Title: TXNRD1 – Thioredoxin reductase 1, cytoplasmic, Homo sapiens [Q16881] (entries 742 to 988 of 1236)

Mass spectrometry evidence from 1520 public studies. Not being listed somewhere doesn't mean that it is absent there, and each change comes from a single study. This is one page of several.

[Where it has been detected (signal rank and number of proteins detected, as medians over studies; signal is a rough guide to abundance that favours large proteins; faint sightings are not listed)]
- cartilage chondrocytes  no. 1200 of 3100 (1 study)
- breast  no. 1400 of 4200 (4 studies, 1000 to 2000)
- bone marrow plasma cells  no. 1500 of 4900 (2 studies, 1100 to 1900)
- HSC-6 cells  no. 1200 of 3200 (1 study)
- mural thrombus  no. 900 of 1700 (1 study)
- iPSC-derived neural stem cells (Homo sapiens with Dengue virus)  no. 840 of 1500 (1 study)
- C-33 A cells  no. 800 of 1400 (1 study)
- BPH1 cells  no. 860 of 1600 (1 study)
- frontal lobe  no. 1200 of 3000 (1 study)
- type 2 skeletal muscle fibers  no. 950 of 1900 (1 study)
- appendix  no. 980 of 2000 (1 study)
- teratoma  no. 1300 of 3400 (1 study)
- premotor cortex  no. 1300 of 3700 (1 study)
- JJN-3 cells  no. 2000 of 8400 (1 study)
- mature scar  no. 840 of 1400 (1 study)
- kidney organoids  no. 1400 of 3800 (2 studies, 1100 to 1700)
- subcutaneous adipose tissue  no. 1200 of 3100 (4 studies, 680 to 2100)
- jejunal enteroids  no. 1800 of 6700 (1 study)
- pancreatic tumor epithelium  no. 1300 of 3200 (1 study)
- NUGC-4 cells  no. 1100 of 2300 (1 study)
- AGS cells  no. 1600 of 5300 (3 studies, 1300 to 1700)
- Purkinje cells  no. 1300 of 3400 (1 study)
- colorectal adenoma  no. 1600 of 5200 (2 studies, 1200 to 2100)
- KURAMOCHI cells  no. 1600 of 5100 (1 study)
- OMM2.3 cells  no. 1300 of 3300 (1 study)
- MCF7-TR cells  no. 820 of 1300 (1 study)
- high-grade glioma  no. 1300 of 3500 (2 studies, 1200 to 1500)
- Caco-2 cells  no. 1600 of 4900 (6 studies, 990 to 2300)
- breast tumor  no. 1400 of 3700 (6 studies, 1300 to 2800)
- tear fluid and conjunctival cells  no. 760 of 1100 (1 study)
- skin organoid epidermis  no. 1900 of 7100 (1 study)
- anus  no. 1200 of 2600 (1 study)
- jejunal enterocytes  no. 1800 of 6200 (1 study)
- fibroblastic foci  no. 1000 of 2000 (2 studies, 850 to 1300)
- middle temporal gyrus  no. 1400 of 3200 (1 study)
- CHP-212 cells  no. 1000 of 1900 (1 study)
- hESC-derived organoids  no. 2000 of 7200 (1 study)
- trigeminal ganglion  no. 1200 of 2300 (1 study)
- ovary  no. 1500 of 3600 (2 studies, 1400 to 1500)
- temporal lobe  no. 1500 of 3800 (1 study)
- type 1 skeletal muscle fibers  no. 1100 of 1900 (1 study)
- lung alveoli  no. 1000 of 1700 (1 study)
- iPSC-derived cardioids  no. 1700 of 4600 (1 study)
- jejunal mucosa  no. 2000 of 6400 (1 study)
- uterine fluid  no. 1200 of 2400 (1 study)
- substantia nigra  no. 1800 of 5000 (2 studies, 740 to 2800)
- head and neck squamous cell carcinoma tumor  no. 2400 of 9200 (1 study)
- skull bone marrow  no. 1700 of 4300 (1 study)
- CHLA-266 cells  no. 1300 of 2700 (1 study)
- B cells  no. 1700 of 4400 (2 studies, 990 to 2400)
- skin  no. 1700 of 4200 (6 studies, 780 to 3100)
- sensorimotor cortex  no. 1500 of 3200 (1 study)
- ileum  no. 1500 of 3500 (1 study)
- fibroblasts (Homo sapiens with Human betaherpesvirus 5)  no. 2100 of 6900 (1 study)
- hepatocytes  no. 1500 of 3500 (7 studies, 990 to 2500)
- temporal artery  no. 1700 of 4200 (1 study)
- HFE145 cells  no. 1300 of 2400 (1 study)
- exocrine pancreas parenchyma  no. 2000 of 5900 (1 study)
- pancreatic tumor stroma  no. 1200 of 1900 (1 study)
- oral squamous cell carcinoma  no. 1800 of 4600 (1 study)
- oral squamous cell carcinoma tissue  no. 1100 of 1700 (1 study)
- chronic lymphocytic leukemia cells  no. 1600 of 3800 (3 studies, 910 to 2100)
- KYSE-270 cells  no. 2400 of 8300 (1 study)
- bile duct  no. 1800 of 4600 (1 study)
- skull  no. 1700 of 4200 (2 studies, 1200 to 2200)
- seminal vesicle  no. 1100 of 1800 (1 study)
- iPSC-derived neural stem cells  no. 1000 of 1500 (1 study)
- muscle-tendon tissue  no. 1500 of 3000 (1 study)
- ascending colon  no. 1300 of 2300 (1 study)
- adipocytes  no. 1700 of 3700 (2 studies, 540 to 2800)
- epidermis  no. 1400 of 2600 (1 study)
- stratum corneum  no. 1700 of 3500 (1 study)
- HGEK-16 gingival keratinocytes (Homo sapiens with Aggregatibacter actinomycetemcomitans)  no. 1600 of 3300 (1 study)
- thyroid gland  no. 1800 of 4100 (2 studies, 1700 to 1900)
- MDA-MB-435 cells  no. 1300 of 2000 (1 study)
- ReN-derived astrocytes  no. 1400 of 2300 (1 study)
- skin tumor  no. 2300 of 6500 (1 study)
- HSMM-C3 cells  no. 1800 of 4100 (1 study)
- exocrine pancreas  no. 2200 of 5800 (2 studies, 2100 to 2400)
- meninges  no. 1600 of 3100 (1 study)
- prostate tumor orthograft (Homo sapiens with Mus musculus)  no. 1700 of 3100 (1 study)
- tumor interstitial fluid  no. 1400 of 2200 (1 study)
- occipital artery  no. 2000 of 4200 (1 study)
- gingival crevicular fluid (Homo sapiens with microbial community)  no. 1500 of 2500 (1 study)
- VM-Cub-1 cells  no. 1500 of 2400 (1 study)
- HCT-15 cells  no. 2400 of 5900 (2 studies, 520 to 4200)
- honeycomb cyst airway  no. 1800 of 3500 (1 study)
- iPSC-derived cardiac cells  no. 2600 of 6800 (1 study)
- melanoma tumor  no. 1600 of 2700 (1 study)
- meningioma  no. 1500 of 2100 (1 study)
- craniopharyngioma  no. 1900 of 3600 (1 study)
- MKN45 cells  no. 1600 of 2400 (1 study)
- HGEK-16 gingival keratinocytes (Homo sapiens with Aggregatibacter aphrophilus)  no. 1900 of 3300 (1 study)
- iPSC-derived midbrain progenitor cells  no. 2600 of 6700 (1 study)
- cervical squamous cell carcinoma cells  no. 2700 of 6300 (1 study)
- OVSAHO cells  no. 2500 of 5000 (1 study)
- HaCaT cells (Homo sapiens with Human alphaherpesvirus 1)  no. 2700 of 5800 (1 study)
- HGEK-16 gingival keratinocytes (Homo sapiens with Aggregatibacter aphrophilus with Aggregatibacter actinomycetemcomitans)  no. 2100 of 3300 (1 study)
- spleen  no. 2100 of 3200 (1 study)
- nasal mucosa  no. 2400 of 4000 (1 study)
- anterior lens capsule  no. 3000 of 5500 (1 study)

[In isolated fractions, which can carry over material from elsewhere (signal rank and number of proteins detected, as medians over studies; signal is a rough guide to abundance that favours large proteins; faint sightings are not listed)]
- H1703 cells, culture medium  no. 15 of 1100 (1 study)
- lung microvascular endothelial cells, culture medium  no. 12 of 300 (1 study)
- lung cancer cell lines, culture medium  no. 49 of 4100 (1 study)
- endometrial stromal cells, culture medium  no. 22 of 620 (1 study)
- A549 cells, late endosomes (Homo sapiens with Influenza A virus)  no. 97 of 7200 (1 study)
- HUVEC, culture medium  no. 70 of 3100 (1 study)
- pancreatic ductal adenocarcinoma cells, secretome  no. 75 of 3100 (1 study)
- colorectal cancer cell lines, culture medium  no. 100 of 4100 (1 study)
- RKO cells, culture medium  no. 79 of 2200 (1 study)
- ASC52telo cells, extracellular vesicles  no. 110 of 3700 (1 study)
- cancer-associated fibroblasts, culture medium  no. 120 of 4100 (1 study)
- pancreatic stellate cells, culture medium  no. 84 of 2100 (1 study)
- H2228 cells, culture medium  no. 76 of 1300 (1 study)
- glioblastoma cells, culture medium  no. 100 of 2300 (2 studies, 100 to 110)
- retina, lysis buffer extract  no. 150 of 4400 (1 study)
- RPE1 cells, DNA-protein cross-links  no. 100 of 2200 (1 study)
- monocyte-derived macrophages, culture medium  no. 70 of 930 (1 study)
- A549 cells, culture medium  no. 130 of 2900 (2 studies, 82 to 170)
- fibroblasts, cytosol  no. 190 of 6100 (1 study)
- H1650 cells, culture medium  no. 68 of 730 (1 study)
- LNCaP cells, extracellular vesicles  no. 160 of 3800 (1 study)
- HCC4011 cells, culture medium  no. 76 of 850 (1 study)
- fibroblasts, cytosol (Homo sapiens with Murine respirovirus)  no. 200 of 5900 (1 study)
- endothelial cells, soluble fraction  no. 65 of 530 (1 study)
- DiFi cells, supermeres  no. 96 of 1100 (2 studies, 50 to 140)
- MIA PaCa-2 cells, soluble fraction  no. 130 of 2000 (1 study)
- LS1034 cells, culture medium  no. 220 of 5700 (1 study)
- pancreatic cancer cell lines, culture medium  no. 160 of 2900 (2 studies, 140 to 190)
- H522 cells, culture medium  no. 110 of 1300 (1 study)
- MIA PaCa-2 cells, culture medium  no. 150 of 2500 (3 studies, 94 to 190)
- dental pulp stem cells, culture medium  no. 150 of 2300 (1 study)
- SW480 cells, culture medium  no. 230 of 5100 (1 study)
- HepaRG cells, culture medium  no. 83 of 640 (1 study)
- HNSCC cell lines, culture medium  no. 180 of 3000 (1 study)
- Jurkat cells, extracellular vesicles  no. 230 of 4600 (1 study)
- SW1573 cells, culture medium  no. 110 of 970 (1 study)
- WI-26 fibroblasts, culture medium  no. 160 of 2000 (1 study)
- hippocampus, lysis buffer extract  no. 230 of 4300 (1 study)
- H1299 cells, extracellular vesicles  no. 93 of 640 (1 study)
- adipose-derived mesenchymal stromal cells, culture medium  no. 230 of 3700 (2 studies, 150 to 310)
- A549 cells, cytosol  no. 55 of 210 (1 study)
- JEG-3 cells, extracellular vesicles (Homo sapiens with Zika virus)  no. 160 of 1600 (1 study)
- T98G cells, culture medium  no. 83 of 450 (1 study)
- KM12L4a cells, culture medium  no. 210 of 2700 (1 study)
- myotubes, culture medium  no. 200 of 2500 (1 study)
- H1975 cells, culture medium  no. 140 of 1200 (1 study)
- brain microvascular endothelial cells, extracellular vesicles  no. 200 of 2200 (2 studies, 160 to 240)
- MHCC97L cells, culture medium  no. 140 of 1100 (1 study)
- stem cells from human exfoliated deciduous teeth, culture medium  no. 200 of 2100 (1 study)
- MDA-MB-231 cells, culture medium  no. 230 of 2700 (3 studies, 180 to 270)
- MCF-7 cells, culture medium  no. 110 of 580 (1 study)
- A549 cells, cytosol (Homo sapiens with Influenza A virus)  no. 70 of 240 (1 study)
- bone marrow mesenchymal stromal cells, culture medium  no. 200 of 1900 (1 study)
- fibroblasts, culture medium  no. 140 of 970 (2 studies, 130 to 160)
- Huh7 cells, cytoplasm  no. 350 of 5700 (1 study)
- SUIT-2 cells, culture medium  no. 200 of 1900 (1 study)
- A549 cells, early endosomes (Homo sapiens with Influenza A virus)  no. 440 of 7400 (1 study)
- K562 cells, NP-40-soluble fraction  no. 370 of 5400 (1 study)
- bronchoalveolar lavage fluid, depleted of abundant proteins  no. 180 of 1200 (2 studies, 170 to 180)
- Huh7 cells, culture medium  no. 200 of 1400 (1 study)
- PC-3 cells, extracellular vesicles  no. 250 of 2300 (2 studies, 170 to 330)
- RPE-1 cells, culture medium  no. 110 of 410 (1 study)
- MDA-MB-231 cells, sheddome supernatant  no. 240 of 2100 (1 study)
- engineered vascular tissue, soluble extract  no. 490 of 8100 (1 study)
- BxPC-3 cells, culture medium  no. 280 of 2600 (1 study)
- bone marrow mesenchymal stem cells, culture medium  no. 150 of 760 (2 studies, 150 to 160)
- HPDE cells, culture medium  no. 260 of 2000 (1 study)
- nasal epithelial cells, mucus  no. 370 of 4000 (1 study)
- hTERT-RPE1 cells, culture medium  no. 140 of 540 (1 study)
- AsPC-1 cells, culture medium  no. 220 of 1300 (1 study)
- trophectoderm stem cells, extracellular vesicles  no. 280 of 2300 (1 study)
- mesenchymal stem cells, culture medium  no. 180 of 950 (1 study)
- MDA-MB-468 cells, culture medium  no. 300 of 2400 (1 study)
- mesenchymal stromal cells, extracellular vesicles  no. 280 of 2200 (1 study)
- pancreatic cancer stem cells, culture medium  no. 230 of 1400 (1 study)
- PANC-1 cells, culture medium  no. 250 of 1600 (3 studies, 250 to 330)
- bronchial epithelial cells, mucus  no. 400 of 4000 (1 study)
- virions (Human betaherpesvirus 5 with Homo sapiens)  no. 330 of 2800 (1 study)
- MDA-MB-231 cells, extracellular vesicles  no. 220 of 1200 (3 studies, 100 to 470)
- cancer-associated myofibroblasts, culture medium  no. 200 of 1000 (1 study)
- LN-18 cells, culture medium  no. 140 of 510 (1 study)
- colorectal cancer organoids, culture medium  no. 390 of 3700 (1 study)
- BLaER1 cells, chromatin  no. 440 of 4800 (1 study)
- HCT116 cells, culture medium  no. 320 of 2400 (2 studies, 220 to 420)
- placenta, culture medium  no. 140 of 490 (1 study)
- MDA-MB-231 cells, cytosol  no. 430 of 4200 (1 study)
- IMR-90 cells, soluble fraction  no. 560 of 7100 (1 study)
- pancreatic cancer cell lines, cell surface  no. 410 of 3600 (1 study)
- HCC4006 cells, culture medium  no. 200 of 850 (1 study)
- H3255 cells, culture medium  no. 200 of 840 (1 study)
- IMR-90 cells, insoluble fraction  no. 600 of 7300 (1 study)
- JEG-3 cells, extracellular vesicles  no. 290 of 1600 (1 study)
- brain microvascular endothelial cells, culture medium  no. 300 of 1700 (1 study)
- adipocytes, culture medium  no. 290 of 1600 (1 study)
- iPSC-derived cardiomyocytes, culture medium  no. 290 of 1500 (1 study)
- neutrophils, cytosol  no. 290 of 1500 (1 study)
- circulating angiogenic cells, culture medium  no. 250 of 1100 (1 study)
- HBEC34-KT cells, culture medium  no. 530 of 5000 (1 study)
- pancreatic cancer cells, culture medium  no. 280 of 1300 (1 study)
- MCF-7 cells, extracellular vesicles  no. 340 of 2000 (1 study)
- HEK293 cells, culture medium  no. 340 of 1900 (2 studies, 250 to 430)
- HEK293F cells, cytoplasm  no. 590 of 5700 (1 study)
- HEK293 cells, cytosol  no. 470 of 3500 (1 study)
- naive pluripotent stem cells, chromatin  no. 600 of 5600 (1 study)
- HT-29 cells, culture medium  no. 380 of 2200 (1 study)
- BJ fibroblasts, protein aggregates  no. 320 of 1500 (1 study)
- aorta, anion exchange late peak  no. 360 of 1700 (1 study)
- OE21 cells, culture medium  no. 320 of 1200 (1 study)
- PANC-1 cells, extracellular vesicles  no. 470 of 2500 (1 study)
- aorta, heparin cation exchange peak  no. 410 of 1900 (1 study)
- HepG2 cells, culture medium  no. 320 of 1100 (1 study)
- 3D bone model, culture medium  no. 460 of 2300 (1 study)
- iPSC-derived astrocytes, extracellular vesicles  no. 580 of 3600 (1 study)
- A431 cells, culture medium  no. 340 of 1100 (1 study)
- keratinocytes, culture medium  no. 400 of 1600 (1 study)
- DOK cells, migrasomes  no. 480 of 2300 (1 study)
- HEK293F cells, cytosol  no. 540 of 2900 (1 study)
- HCC4018 cells, culture medium  no. 390 of 1500 (1 study)
- aorta, whole extract  no. 370 of 1200 (1 study)
- HCT116 cells, cytoplasm  no. 580 of 3000 (2 studies, 480 to 680)
- foreskin fibroblasts, cytoplasm  no. 840 of 5900 (1 study)
- U937 cells, culture medium  no. 500 of 2100 (1 study)
- NCI-H2081 cells, culture medium  no. 420 of 1400 (1 study)
- LoVo cells, culture medium  no. 510 of 2100 (1 study)
- retina, RIPA buffer extract  no. 760 of 4600 (1 study)
- iPSC-derived astrocytes, extracellular vesicles (Homo sapiens with JC polyomavirus)  no. 680 of 3600 (1 study)
- COLO 205 cells, culture medium  no. 540 of 2200 (1 study)
- HS-5 cells, culture medium  no. 550 of 1900 (1 study)
- vascular smooth muscle cells, extracellular vesicles  no. 790 of 3900 (1 study)
- PC-3 cells, membranes  no. 860 of 4600 (1 study)
- spinal cord, synaptoneurosomes  no. 970 of 5500 (1 study)
- angular gyrus, sarkosyl-insoluble fraction  no. 1100 of 7500 (1 study)
- C-33 A cells, cytoplasm  no. 630 of 2300 (1 study)
- retinal pigment epithelium, mitochondria-enriched fraction  no. 860 of 4100 (1 study)
- BEAS-2B cells, cytoplasm  no. 850 of 3800 (1 study)
- HEK293 cells, soluble fraction  no. 970 of 4300 (1 study)
- fibroblasts, mitochondria-enriched membranes  no. 900 of 3100 (1 study)
- angular gyrus, Sarkosyl-soluble fraction  no. 1000 of 4000 (1 study)
- HCT116 cells, nucleus  no. 1000 of 3500 (1 study)
- HEK293T cells, microsomes  no. 1500 of 6400 (1 study)
- fibroblasts, organelles (Homo sapiens with Murine respirovirus)  no. 1900 of 6700 (1 study)
- fibroblasts, nucleus (Homo sapiens with Murine respirovirus)  no. 1900 of 6600 (1 study)
- fibroblasts, organelles  no. 2000 of 6700 (1 study)
- engineered vascular tissue, ECM-enriched extract (guanidine)  no. 2300 of 7800 (1 study)

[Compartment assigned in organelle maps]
- cytosol  U2OS cells, Flp-In 293 cells, HFFF2 cells, HEK293 cells, THP-1 cells, iPSC-CMs, A549 cells
- cytoplasm  MRC-5 cells, fibroblasts